Ribulose-phosphate 3-epimerase, cytoplasmic isoform (Os09g0505700) in Oryza sativa [Q9SE42]

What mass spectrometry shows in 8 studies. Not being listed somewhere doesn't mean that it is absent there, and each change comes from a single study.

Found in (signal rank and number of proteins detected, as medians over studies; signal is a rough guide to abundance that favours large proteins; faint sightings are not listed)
* seed [#1500 of 6000 (1 study)]
* leaf (Oryza sativa with Magnaporthe oryzae) [#1000 of 2300 (1 study)]
* cultured cells [#1000 of 1900 (1 study)]
* shoot [#1500 of 4300 (1 study)]
* shoot (Oryza sativa with Rhizoctonia solani) [#1600 of 4300 (1 study)]
* leaf [#2300 of 6800 (6 studies, 740 to 5300)]